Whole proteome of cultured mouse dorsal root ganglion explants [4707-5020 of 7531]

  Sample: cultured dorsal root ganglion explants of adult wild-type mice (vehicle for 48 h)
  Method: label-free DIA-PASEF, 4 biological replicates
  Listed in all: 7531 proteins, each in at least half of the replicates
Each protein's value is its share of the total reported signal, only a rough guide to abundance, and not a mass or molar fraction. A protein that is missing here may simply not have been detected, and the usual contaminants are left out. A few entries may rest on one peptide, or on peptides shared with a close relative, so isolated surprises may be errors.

| rank | gene name | protein name | amount (ppm) | seen in |
| --- | --- | --- | --- | --- |
| 4707 | Pak1ip1 | p21-activated protein kinase-interacting protein 1 | 22 | 4/4 |
| 4708 | Wwox | WW domain-containing oxidoreductase | 22 | 4/4 |
| 4709 | Timm8a1 | Mitochondrial import inner membrane translocase subunit Tim8 A | 22 | 4/4 |
| 4710 | Map3k4 | Mitogen-activated protein kinase kinase kinase 4 | 22 | 4/4 |
| 4711 | Amigo1 | Amphoterin-induced protein 1 | 22 | 4/4 |
| 4712 | Sdc1 | Syndecan-1 | 22 | 4/4 |
| 4713 | Fen1 | Flap endonuclease 1 | 22 | 4/4 |
| 4714 | Gpr108 | Protein GPR108 | 22 | 4/4 |
| 4715 | Trabd | TraB domain-containing protein | 22 | 3/4 |
| 4716 | Mycbp2 | E3 ubiquitin-protein ligase MYCBP2 | 22 | 4/4 |
| 4717 | Chac2 | Putative glutathione-specific gamma-glutamylcyclotransferase 2 | 22 | 4/4 |
| 4718 | Ppp4r2 | Serine/threonine-protein phosphatase 4 regulatory subunit 2 | 22 | 4/4 |
| 4719 | Myd88 | Myeloid differentiation primary response protein MyD88 | 22 | 4/4 |
| 4720 | Wdr81 | WD repeat-containing protein 81 | 22 | 4/4 |
| 4721 | Nol7 | U3 small nucleolar RNA-associated protein NOL7 | 22 | 4/4 |
| 4722 | Siae | Sialate O-acetylesterase | 22 | 4/4 |
| 4723 | Rasa2 | Ras GTPase-activating protein 2 | 22 | 4/4 |
| 4724 | Kctd10 | BTB/POZ domain-containing adapter for CUL3-mediated RhoA degradation protein 3 | 22 | 4/4 |
| 4725 | Nvl | Nuclear valosin-containing protein-like | 22 | 4/4 |
| 4726 | Crppa | D-ribitol-5-phosphate cytidylyltransferase | 22 | 4/4 |
| 4727 | Itprid2 | Protein ITPRID2 | 22 | 4/4 |
| 4728 | Glt8d1 | Glycosyltransferase 8 domain-containing protein 1 | 22 | 4/4 |
| 4729 | Plod2 | Procollagen-lysine,2-oxoglutarate 5-dioxygenase 2 | 22 | 4/4 |
| 4730 | Sipa1l3 | Signal-induced proliferation-associated 1-like protein 3 | 22 | 4/4 |
| 4731 | Ormdl2 | ORM1-like protein 2 | 22 | 4/4 |
| 4732 | Rp1l1 | Retinitis pigmentosa 1-like 1 protein | 22 | 2/4 |
| 4733 | Mtnd4 | NADH-ubiquinone oxidoreductase chain 4 | 22 | 4/4 |
| 4734 | Tmem68 | DGAT1/2-independent enzyme synthesizing storage lipids | 22 | 3/4 |
| 4735 | Hypk | Huntingtin-interacting protein K | 22 | 4/4 |
| 4736 | Wdfy2 | WD repeat and FYVE domain-containing protein 2 | 22 | 4/4 |
| 4737 | Slirp | SRA stem-loop-interacting RNA-binding protein, mitochondrial | 22 | 4/4 |
| 4738 | Plekhb1 | Pleckstrin homology domain-containing family B member 1 | 22 | 4/4 |
| 4739 | Pes1 | Pescadillo homolog | 22 | 4/4 |
| 4740 | Ada | Adenosine deaminase | 22 | 4/4 |
| 4741 | Cpeb4 | Cytoplasmic polyadenylation element-binding protein 4 | 22 | 4/4 |
| 4742 | Rabgap1l | Rab GTPase-activating protein 1-like | 22 | 4/4 |
| 4743 | Fbxw11 | F-box/WD repeat-containing protein 11 | 22 | 4/4 |
| 4744 | Cfap410 | Cilia- and flagella-associated protein 410 | 22 | 4/4 |
| 4745 | Itgb2 | Integrin beta-2 | 22 | 4/4 |
| 4746 | Phospho1 | Phosphoethanolamine/phosphocholine phosphatase | 22 | 4/4 |
| 4747 | Aaas | Aladin | 22 | 4/4 |
| 4748 | Fam185a | Protein FAM185A | 22 | 4/4 |
| 4749 | Fbxl16 | F-box/LRR-repeat protein 16 | 22 | 4/4 |
| 4750 | Cdc27 | Cell division cycle protein 27 homolog | 22 | 4/4 |
| 4751 | Cnot3 | CCR4-NOT transcription complex subunit 3 | 22 | 4/4 |
| 4752 | Cbl | E3 ubiquitin-protein ligase CBL | 22 | 4/4 |
| 4753 | Pelp1 | Proline-, glutamic acid- and leucine-rich protein 1 | 22 | 4/4 |
| 4754 | Ifrd1 | Interferon-related developmental regulator 1 | 22 | 4/4 |
| 4755 | Ppie | Peptidyl-prolyl cis-trans isomerase E | 22 | 4/4 |
| 4756 | Slc38a10 | Solute carrier family 38 member 10 | 22 | 4/4 |
| 4757 | Rcan1 | Calcipressin-1 | 22 | 4/4 |
| 4758 | Mtfr1l | Mitochondrial fission regulator 1-like | 22 | 4/4 |
| 4759 | Ik | Protein Red | 22 | 4/4 |
| 4760 | Cyp2j6 | Cytochrome P450 2J6 | 22 | 4/4 |
| 4761 | Kif13a | Kinesin-like protein KIF13A | 22 | 4/4 |
| 4762 | Nsg1 | Neuronal vesicle trafficking-associated protein 1 | 22 | 4/4 |
| 4763 | Ubr1 | E3 ubiquitin-protein ligase UBR1 | 22 | 4/4 |
| 4764 | Cpsf1 | Cleavage and polyadenylation specificity factor subunit 1 | 22 | 4/4 |
| 4765 | Yap1 | Transcriptional coactivator YAP1 | 22 | 4/4 |
| 4766 | Cutc | Copper homeostasis protein cutC homolog | 22 | 4/4 |
| 4767 | Mcub | Calcium uniporter regulatory subunit MCUb, mitochondrial | 22 | 4/4 |
| 4768 | Wdfy1 | WD repeat and FYVE domain-containing protein 1 | 22 | 3/4 |
| 4769 | Kif3b | Kinesin-like protein KIF3B | 22 | 4/4 |
| 4770 | Rab34 | Ras-related protein Rab-34 | 22 | 4/4 |
| 4771 | Bmp1 | Bone morphogenetic protein 1 | 22 | 4/4 |
| 4772 | Slu7 | Pre-mRNA-splicing factor SLU7 | 22 | 4/4 |
| 4773 | Prrc2b | Protein PRRC2B | 22 | 4/4 |
| 4774 | Jmy | Junction-mediating and -regulatory protein | 22 | 4/4 |
| 4775 | Pold1 | DNA polymerase delta catalytic subunit | 22 | 4/4 |
| 4776 | Acvr1 | Activin receptor type-1 | 22 | 4/4 |
| 4777 | Nars2 | Asparaginyl-tRNA synthetase | 22 | 4/4 |
| 4778 | Rrm2b | Ribonucleoside-diphosphate reductase subunit M2 B | 21 | 4/4 |
| 4779 | Prmt9 | Protein arginine N-methyltransferase 9 | 21 | 4/4 |
| 4780 | Meioc | Meiosis-specific coiled-coil domain-containing protein MEIOC | 21 | 3/4 |
| 4781 | H2-Aa |  | 21 | 4/4 |
| 4782 | Zfyve1 | Zinc finger FYVE domain-containing protein 1 | 21 | 4/4 |
| 4783 | Cpsf2 | Cleavage and polyadenylation specificity factor subunit 2 | 21 | 4/4 |
| 4784 | Nubp1 | Cytosolic Fe-S cluster assembly factor NUBP1 | 21 | 4/4 |
| 4785 | Necab1 | N-terminal EF-hand calcium-binding protein 1 | 21 | 4/4 |
| 4786 | Atg12 | Ubiquitin-like protein ATG12 | 21 | 4/4 |
| 4787 | Ptprs | Receptor-type tyrosine-protein phosphatase S | 21 | 4/4 |
| 4788 | Bcl2 | Apoptosis regulator Bcl-2 | 21 | 4/4 |
| 4789 | Lsg1 | Large subunit GTPase 1 homolog | 21 | 4/4 |
| 4790 | Bsdc1 | BSD domain-containing protein 1 | 21 | 4/4 |
| 4791 | Snapin | SNARE-associated protein Snapin | 21 | 4/4 |
| 4792 | Tspan14 | Tetraspanin-14 | 21 | 4/4 |
| 4793 | Bop1 | Ribosome biogenesis protein BOP1 | 21 | 4/4 |
| 4794 | Mib1 | E3 ubiquitin-protein ligase MIB1 | 21 | 4/4 |
| 4795 | Bcar1 | Breast cancer anti-estrogen resistance protein 1 | 21 | 4/4 |
| 4796 | Sin3a | Paired amphipathic helix protein Sin3a | 21 | 4/4 |
| 4797 | Uvrag | UV radiation resistance-associated protein | 21 | 4/4 |
| 4798 | Hykk | Hydroxylysine kinase | 21 | 4/4 |
| 4799 | Ubap1 | Ubiquitin-associated protein 1 | 21 | 4/4 |
| 4800 | Abcb11 | Bile salt export pump | 21 | 4/4 |
| 4801 | Scn8a | Sodium channel protein type 8 subunit alpha | 21 | 4/4 |
| 4802 | Togaram1 | TOG array regulator of axonemal microtubules protein 1 | 21 | 4/4 |
| 4803 | Crtap | Cartilage-associated protein | 21 | 4/4 |
| 4804 | Dlg5 | Disks large homolog 5 | 21 | 4/4 |
| 4805 | Nubp2 | Cytosolic Fe-S cluster assembly factor NUBP2 | 21 | 4/4 |
| 4806 | Mlst8 | Target of rapamycin complex subunit LST8 | 21 | 4/4 |
| 4807 | Fpgs | Folylpolyglutamate synthase, mitochondrial | 21 | 4/4 |
| 4808 | Sumf2 | Inactive C-alpha-formylglycine-generating enzyme 2 | 21 | 4/4 |
| 4809 | Prkcq | Protein kinase C theta type | 21 | 4/4 |
| 4810 | Tcaf1 | TRPM8 channel-associated factor 1 | 21 | 4/4 |
| 4811 | Rnf121 | E3 ubiquitin ligase Rnf121 | 21 | 4/4 |
| 4812 | Lrch1 | Leucine-rich repeat and calponin homology domain-containing protein 1 | 21 | 4/4 |
| 4813 | Dcaf13 | DDB1- and CUL4-associated factor 13 | 21 | 4/4 |
| 4814 | Klc4 | Kinesin light chain 4 | 21 | 4/4 |
| 4815 | Hapln1 | Hyaluronan and proteoglycan link protein 1 | 21 | 4/4 |
| 4816 | Alox5ap | Arachidonate 5-lipoxygenase-activating protein | 21 | 3/4 |
| 4817 | Smpdl3a | Cyclic GMP-AMP phosphodiesterase SMPDL3A | 21 | 4/4 |
| 4818 | Nt5m | 5'(3')-deoxyribonucleotidase, mitochondrial | 21 | 4/4 |
| 4819 | Kif21b | Kinesin-like protein KIF21B | 21 | 2/4 |
| 4820 | Afg3l1 | Mitochondrial inner membrane m-AAA protease component AFG3L1 | 21 | 4/4 |
| 4821 | Csnk1g2 | Casein kinase I isoform gamma-2 | 21 | 4/4 |
| 4822 | Ube2g1 | Ubiquitin-conjugating enzyme E2 G1 | 21 | 4/4 |
| 4823 | Galnt11 | Polypeptide N-acetylgalactosaminyltransferase 11 | 21 | 4/4 |
| 4824 | Gtf2h2 | General transcription factor IIH subunit 2 | 21 | 4/4 |
| 4825 | Ctdp1 | RNA polymerase II subunit A C-terminal domain phosphatase | 21 | 4/4 |
| 4826 | Uck1 | Uridine-cytidine kinase 1 | 21 | 4/4 |
| 4827 | Stard5 | StAR-related lipid transfer protein 5 | 21 | 4/4 |
| 4828 | Rft1 | Man(5)GlcNAc(2)-PP-dolichol translocation protein RFT1 | 21 | 4/4 |
| 4829 | Mavs | Mitochondrial antiviral-signaling protein | 21 | 4/4 |
| 4830 | Mbd2 | Methyl-CpG-binding domain protein 2 | 21 | 4/4 |
| 4831 | Sgip1 | SH3-containing GRB2-like protein 3-interacting protein 1 | 21 | 4/4 |
| 4832 | Magi2 | Membrane-associated guanylate kinase, WW and PDZ domain-containing protein 2 | 21 | 4/4 |
| 4833 | Sdhaf2 | Succinate dehydrogenase assembly factor 2, mitochondrial | 21 | 4/4 |
| 4834 | Dusp26 | Dual specificity protein phosphatase 26 | 21 | 4/4 |
| 4835 | Cdk14 | Cyclin-dependent kinase 14 | 21 | 4/4 |
| 4836 | Cox7a2l |  | 21 | 4/4 |
| 4837 | Mycbp | c-Myc-binding protein | 21 | 4/4 |
| 4838 | Txnrd3 | Thioredoxin reductase 3 | 21 | 4/4 |
| 4839 | Tspan31 | Tetraspanin-31 | 21 | 4/4 |
| 4840 | Ipo11 | Importin-11 | 21 | 4/4 |
| 4841 | C2cd5 | C2 domain-containing protein 5 | 21 | 4/4 |
| 4842 | Sumf1 | Formylglycine-generating enzyme | 21 | 4/4 |
| 4843 | Srpx | Sushi-repeat-containing protein SRPX | 21 | 4/4 |
| 4844 | Dlg3 | Disks large homolog 3 | 21 | 4/4 |
| 4845 | Dcun1d1 | DCN1-like protein 1 | 21 | 4/4 |
| 4846 | Phyh | Phytanoyl-CoA dioxygenase, peroxisomal | 21 | 4/4 |
| 4847 | Myo10 | Unconventional myosin-X | 21 | 4/4 |
| 4848 | Sfrp1 | Secreted frizzled-related protein 1 | 21 | 4/4 |
| 4849 | Nit1 | Deaminated glutathione amidase | 21 | 4/4 |
| 4850 | Ddx20 | Probable ATP-dependent RNA helicase DDX20 | 21 | 4/4 |
| 4851 | Fndc3a | Fibronectin type-III domain-containing protein 3A | 21 | 4/4 |
| 4852 | Dab2 | Disabled homolog 2 | 21 | 4/4 |
| 4853 | Wdr24 | GATOR2 complex protein WDR24 | 21 | 4/4 |
| 4854 | Atxn1 | Ataxin-1 | 21 | 3/4 |
| 4855 | Npl | N-acetylneuraminate lyase | 21 | 4/4 |
| 4856 | Bid | BH3-interacting domain death agonist | 21 | 4/4 |
| 4857 | Vps54 | Vacuolar protein sorting-associated protein 54 | 21 | 4/4 |
| 4858 | Tifa | TRAF-interacting protein with FHA domain-containing protein A | 21 | 4/4 |
| 4859 | Treh | Trehalase | 21 | 3/4 |
| 4860 | Wdr6 | tRNA (34-2'-O)-methyltransferase regulator WDR6 | 21 | 4/4 |
| 4861 | Stk25 | Serine/threonine-protein kinase 25 | 21 | 4/4 |
| 4862 | Slc29a2 | Equilibrative nucleoside transporter 2 | 21 | 4/4 |
| 4863 | Rab32 | Ras-related protein Rab-32 | 21 | 4/4 |
| 4864 | Pdcd2 | Programmed cell death protein 2 | 21 | 4/4 |
| 4865 | Mars2 | Methionine--tRNA ligase, mitochondrial | 21 | 4/4 |
| 4866 | Gpc4 | Glypican-4 | 21 | 4/4 |
| 4867 | Sphk1 | Sphingosine kinase 1 | 21 | 4/4 |
| 4868 | A4galt | Lactosylceramide 4-alpha-galactosyltransferase | 21 | 4/4 |
| 4869 | Man2b2 | Epididymis-specific alpha-mannosidase | 21 | 4/4 |
| 4870 | Lsm6 | U6 snRNA-associated Sm-like protein LSm6 | 21 | 4/4 |
| 4871 | Tmem168 | Transmembrane protein 168 | 21 | 4/4 |
| 4872 | Cblb | E3 ubiquitin-protein ligase CBL-B | 21 | 4/4 |
| 4873 | Cers6 | Ceramide synthase 6 | 21 | 4/4 |
| 4874 | Cyria | CYFIP-related Rac1 interactor A | 21 | 4/4 |
| 4875 | C1galt1c1 | C1GALT1-specific chaperone 1 | 21 | 4/4 |
| 4876 | Emc9 | ER membrane protein complex subunit 9 | 21 | 4/4 |
| 4877 | Mt2 | Metallothionein-2 | 21 | 4/4 |
| 4878 | Prpf4b |  | 21 | 4/4 |
| 4879 | Eif2ak3 | Eukaryotic translation initiation factor 2-alpha kinase 3 | 21 | 4/4 |
| 4880 | Daam2 | Disheveled-associated activator of morphogenesis 2 | 21 | 4/4 |
| 4881 | Sdhc | Succinate dehydrogenase cytochrome b560 subunit, mitochondrial | 21 | 4/4 |
| 4882 | Ppp1r1c | Protein phosphatase 1 regulatory subunit 1C | 21 | 4/4 |
| 4883 | Cux1 |  | 21 | 4/4 |
| 4884 | Plaur | Urokinase plasminogen activator surface receptor | 21 | 4/4 |
| 4885 | Junb | Transcription factor JunB | 21 | 4/4 |
| 4886 | Cemip2 | Cell surface hyaluronidase | 21 | 4/4 |
| 4887 | Atcay | Caytaxin | 21 | 4/4 |
| 4888 | Aurkaip1 | Small ribosomal subunit protein mS38 | 21 | 4/4 |
| 4889 | Pcyt1b | Choline-phosphate cytidylyltransferase B | 21 | 4/4 |
| 4890 | Gatad2a | Transcriptional repressor p66 alpha | 21 | 4/4 |
| 4891 | Cnot9 | CCR4-NOT transcription complex subunit 9 | 21 | 4/4 |
| 4892 | Engase | Cytosolic endo-beta-N-acetylglucosaminidase | 21 | 4/4 |
| 4893 | Tbc1d5 | TBC1 domain family member 5 | 21 | 4/4 |
| 4894 | Wipf1 | WAS/WASL-interacting protein family member 1 | 21 | 4/4 |
| 4895 | Cacna1b | Voltage-dependent N-type calcium channel subunit alpha-1B | 21 | 4/4 |
| 4896 | Tlr3 | Toll-like receptor 3 | 21 | 4/4 |
| 4897 | Ldb1 | LIM domain-binding protein 1 | 21 | 4/4 |
| 4898 | Abcd2 | ATP-binding cassette sub-family D member 2 | 21 | 4/4 |
| 4899 | F3 | Tissue factor | 21 | 4/4 |
| 4900 | Podxl | Podocalyxin | 21 | 4/4 |
| 4901 | Ccdc66 | Coiled-coil domain-containing protein 66 | 21 | 2/4 |
| 4902 | Yipf5 | Protein YIPF5 | 21 | 4/4 |
| 4903 | Kdm3b | Lysine-specific demethylase 3B | 20 | 4/4 |
| 4904 | Rbm27 | RNA-binding protein 27 | 20 | 4/4 |
| 4905 | Mmaa | Methylmalonic aciduria type A homolog, mitochondrial | 20 | 4/4 |
| 4906 | Trim9 | E3 ubiquitin-protein ligase TRIM9 | 20 | 4/4 |
| 4907 | Erbin | Erbin | 20 | 4/4 |
| 4908 | Serpinb1b | Leukocyte elastase inhibitor B | 20 | 4/4 |
| 4909 | Lyplal1 | Lysophospholipase-like protein 1 | 20 | 4/4 |
| 4910 | Slc33a1 | Acetyl-coenzyme A transporter 1 | 20 | 4/4 |
| 4911 | Atg16l1 | Autophagy-related protein 16-1 | 20 | 4/4 |
| 4912 | Stk38l | Serine/threonine-protein kinase 38-like | 20 | 4/4 |
| 4913 | Rbm28 | RNA-binding protein 28 | 20 | 4/4 |
| 4914 | Mfsd1 | Lysosomal dipeptide transporter MFSD1 | 20 | 4/4 |
| 4915 | Colec12 | Collectin-12 | 20 | 4/4 |
| 4916 | Slc23a2 | Solute carrier family 23 member 2 | 20 | 4/4 |
| 4917 | Ralbp1 | RalA-binding protein 1 | 20 | 4/4 |
| 4918 | Ca4 | Carbonic anhydrase 4 | 20 | 4/4 |
| 4919 | Slc7a6 | Y+L amino acid transporter 2 | 20 | 4/4 |
| 4920 | Rimkla | N-acetylaspartylglutamate synthase A | 20 | 4/4 |
| 4921 | Cadm2 | Cell adhesion molecule 2 | 20 | 4/4 |
| 4922 | Cpb2 | Carboxypeptidase B2 | 20 | 4/4 |
| 4923 | Mrpl10 | Large ribosomal subunit protein uL10m | 20 | 4/4 |
| 4924 | Gfpt2 | Glutamine--fructose-6-phosphate aminotransferase [isomerizing] 2 | 20 | 4/4 |
| 4925 | Akap10 | A-kinase anchor protein 10, mitochondrial | 20 | 4/4 |
| 4926 | Snrpc | U1 small nuclear ribonucleoprotein C | 20 | 4/4 |
| 4927 | Mrpl14 | Large ribosomal subunit protein uL14m | 20 | 4/4 |
| 4928 | Cln8 | Protein CLN8 | 20 | 4/4 |
| 4929 | Lpcat4 | Lysophospholipid acyltransferase LPCAT4 | 20 | 4/4 |
| 4930 | Camk2b | Calcium/calmodulin-dependent protein kinase type II subunit beta | 20 | 4/4 |
| 4931 | Prdm6 | Putative histone-lysine N-methyltransferase PRDM6 | 20 | 2/4 |
| 4932 | Tmed1 | Transmembrane emp24 domain-containing protein 1 | 20 | 4/4 |
| 4933 | Pfdn6 | Prefoldin subunit 6 | 20 | 4/4 |
| 4934 | Qrich1 | Transcriptional regulator QRICH1 | 20 | 4/4 |
| 4935 | Rps6ka5 | Ribosomal protein S6 kinase alpha-5 | 20 | 4/4 |
| 4936 | Iqsec2 | IQ motif and SEC7 domain-containing protein 2 | 20 | 4/4 |
| 4937 | Mtrf1l | Peptide chain release factor 1-like, mitochondrial | 20 | 4/4 |
| 4938 | Stag2 | Cohesin subunit SA-2 | 20 | 4/4 |
| 4939 | Rhbdf1 | Inactive rhomboid protein 1 | 20 | 4/4 |
| 4940 | Nkrf | NF-kappa-B-repressing factor | 20 | 4/4 |
| 4941 | Cgnl1 | Cingulin-like protein 1 | 20 | 4/4 |
| 4942 | Nup58 | Nucleoporin p58/p45 | 20 | 4/4 |
| 4943 | Anapc5 | Anaphase-promoting complex subunit 5 | 20 | 4/4 |
| 4944 | Brcc3 | Lys-63-specific deubiquitinase BRCC36 | 20 | 4/4 |
| 4945 | Hsbp1 | Heat shock factor-binding protein 1 | 20 | 3/4 |
| 4946 | Arhgdib | Rho GDP-dissociation inhibitor 2 | 20 | 4/4 |
| 4947 | Olfm1 | Noelin | 20 | 4/4 |
| 4948 | Pik3r1 | Phosphatidylinositol 3-kinase regulatory subunit alpha | 20 | 4/4 |
| 4949 | Slc25a35 | Solute carrier family 25 member 35 | 20 | 4/4 |
| 4950 | Fundc1 | FUN14 domain-containing protein 1 | 20 | 4/4 |
| 4951 | Rfc3 | Replication factor C subunit 3 | 20 | 4/4 |
| 4952 | Imp3 | U3 small nucleolar ribonucleoprotein protein IMP3 | 20 | 4/4 |
| 4953 | Atp6v1g2 | V-type proton ATPase subunit G 2 | 20 | 4/4 |
| 4954 | S1pr3 | Sphingosine 1-phosphate receptor 3 | 20 | 4/4 |
| 4955 | Zw10 | Centromere/kinetochore protein zw10 homolog | 20 | 4/4 |
| 4956 | Akt1s1 | Proline-rich AKT1 substrate 1 | 20 | 4/4 |
| 4957 | Wdr33 | pre-mRNA 3' end processing protein WDR33 | 20 | 4/4 |
| 4958 | Evl | Ena/VASP-like protein | 20 | 4/4 |
| 4959 | Cdh11 | Cadherin-11 | 20 | 4/4 |
| 4960 | Rint1 | RAD50-interacting protein 1 | 20 | 4/4 |
| 4961 | Atg2b | Autophagy-related protein 2 homolog B | 20 | 4/4 |
| 4962 | Rtf1 | RNA polymerase-associated protein RTF1 homolog | 20 | 4/4 |
| 4963 | Vipas39 | Spermatogenesis-defective protein 39 homolog | 20 | 4/4 |
| 4964 | Nr3c1 | Glucocorticoid receptor | 20 | 4/4 |
| 4965 | Golph3l | Golgi phosphoprotein 3-like | 20 | 4/4 |
| 4966 | Bcl7c | B-cell CLL/lymphoma 7 protein family member C | 20 | 4/4 |
| 4967 | Rem2 | GTP-binding protein REM 2 | 20 | 4/4 |
| 4968 | Gramd1a | Protein Aster-A | 20 | 4/4 |
| 4969 | Alkbh5 | RNA demethylase ALKBH5 | 20 | 4/4 |
| 4970 | Kiaa0319l | Dyslexia-associated protein KIAA0319-like protein | 20 | 4/4 |
| 4971 | Cdc123 | Translation initiation factor eIF2 assembly protein | 20 | 4/4 |
| 4972 | Camk1d | Calcium/calmodulin-dependent protein kinase type 1D | 20 | 4/4 |
| 4973 | Bag2 | BAG family molecular chaperone regulator 2 | 20 | 4/4 |
| 4974 | Cars2 | Probable cysteine--tRNA ligase, mitochondrial | 20 | 4/4 |
| 4975 | Mkrn2 | E3 ubiquitin-protein ligase makorin-2 | 20 | 4/4 |
| 4976 | Tmem63a | Mechanosensitive cation channel TMEM63A | 20 | 4/4 |
| 4977 | Tmem229a | Transmembrane protein 229A | 20 | 4/4 |
| 4978 | C2cd2 | C2 domain-containing protein 2 | 20 | 4/4 |
| 4979 | Alg11 | GDP-Man:Man(3)GlcNAc(2)-PP-Dol alpha-1,2-mannosyltransferase | 20 | 4/4 |
| 4980 | Dock3 | Dedicator of cytokinesis protein 3 | 20 | 4/4 |
| 4981 | Gramd4 | GRAM domain-containing protein 4 | 20 | 4/4 |
| 4982 | Camsap1 | Calmodulin-regulated spectrin-associated protein 1 | 20 | 4/4 |
| 4983 | Dohh | Deoxyhypusine hydroxylase | 20 | 4/4 |
| 4984 | Mettl16 | RNA N(6)-adenosine-methyltransferase METTL16 | 20 | 4/4 |
| 4985 | Tbce | Tubulin-specific chaperone E | 20 | 4/4 |
| 4986 | Polr2c | DNA-directed RNA polymerase II subunit RPB3 | 20 | 4/4 |
| 4987 | Cuta | Protein CutA | 20 | 4/4 |
| 4988 | Pde4dip | Myomegalin | 20 | 4/4 |
| 4989 | Ikbkg | NF-kappa-B essential modulator | 20 | 4/4 |
| 4990 | Tmem256 | Transmembrane protein 256 | 20 | 4/4 |
| 4991 | Mcm5 | DNA replication licensing factor MCM5 | 20 | 4/4 |
| 4992 | Elovl1 | Very long chain fatty acid elongase 1 | 20 | 4/4 |
| 4993 | Kif16b | Kinesin-like protein KIF16B | 20 | 4/4 |
| 4994 | Clcc1 | Chloride channel CLIC-like protein 1 | 20 | 4/4 |
| 4995 | Mrpl55 | Large ribosomal subunit protein mL55 | 20 | 4/4 |
| 4996 | Nbr1 | Next to BRCA1 gene 1 protein | 20 | 4/4 |
| 4997 | Cbwd1 |  | 20 | 4/4 |
| 4998 | Irf3 | Interferon regulatory factor 3 | 20 | 4/4 |
| 4999 | Rictor | Rapamycin-insensitive companion of mTOR | 20 | 4/4 |
| 5000 | Tmem38a | Trimeric intracellular cation channel type A | 20 | 4/4 |
| 5001 | Ttc7b | Tetratricopeptide repeat protein 7B | 20 | 4/4 |
| 5002 | Sco1 | Protein SCO1 homolog, mitochondrial | 20 | 4/4 |
| 5003 | Nrip2 | Nuclear receptor-interacting protein 2 | 20 | 4/4 |
| 5004 | Ndn | Necdin | 20 | 4/4 |
| 5005 | Nudt16 | U8 snoRNA-decapping enzyme | 20 | 4/4 |
| 5006 | Shtn1 | Shootin-1 | 20 | 4/4 |
| 5007 | Tmem233 | Transmembrane protein 233 | 20 | 4/4 |
| 5008 | Ncbp3 | Nuclear cap-binding protein subunit 3 | 20 | 4/4 |
| 5009 | Aplp1 | Amyloid beta precursor like protein 1 | 20 | 4/4 |
| 5010 | Epha2 | Ephrin type-A receptor 2 | 20 | 4/4 |
| 5011 | Inppl1 | Phosphatidylinositol 3,4,5-trisphosphate 5-phosphatase 2 | 20 | 4/4 |
| 5012 | Coq8b | Atypical kinase COQ8B, mitochondrial | 20 | 4/4 |
| 5013 | Rbbp5 | Retinoblastoma-binding protein 5 | 20 | 4/4 |
| 5014 | Hcls1 | Hematopoietic lineage cell-specific protein | 20 | 4/4 |
| 5015 | Strada | STE20-related kinase adapter protein alpha | 20 | 4/4 |
| 5016 | Ppp1r11 | E3 ubiquitin-protein ligase PPP1R11 | 20 | 4/4 |
| 5017 | Vps41 | Vacuolar protein sorting-associated protein 41 homolog | 20 | 4/4 |
| 5018 | Ganc | Neutral alpha-glucosidase C | 20 | 4/4 |
| 5019 | Jam2 | Junctional adhesion molecule B | 20 | 4/4 |
| 5020 | Ust | Uronyl 2-sulfotransferase | 20 | 4/4 |